OsJ_10916, Branched-chain-amino-acid aminotransferase-like protein 1 in Oryza sativa [B9F8I8]

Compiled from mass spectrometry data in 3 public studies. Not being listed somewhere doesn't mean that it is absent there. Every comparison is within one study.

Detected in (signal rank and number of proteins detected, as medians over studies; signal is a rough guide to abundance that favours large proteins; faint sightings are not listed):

- seed; #1300 of 6000 (1 study)
- leaf; #2100 of 7800 (3 studies, 760 to 5500)

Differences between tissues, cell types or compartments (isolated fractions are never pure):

- Oryza sativa; seed vs leaf: 1.8× lower (n=3)